## V5H924 Mialostatin in Ixodes ricinus

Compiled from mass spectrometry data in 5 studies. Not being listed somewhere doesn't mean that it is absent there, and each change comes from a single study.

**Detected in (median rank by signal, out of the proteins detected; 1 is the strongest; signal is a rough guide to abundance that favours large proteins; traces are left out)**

midgut: #64 of 310 (2 studies, 22 to 100)
eggs: #130 of 210 (1 study)
hemocytes: #150 of 220 (1 study)

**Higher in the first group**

4 days after detachment vs unfed, in midgut of adult female Ixodes ricinus ticks: 1.9x (n=3)

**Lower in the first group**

blood feeding vs serum feeding, in midgut of Ixodes ricinus nymphs: 3.1x (n=3)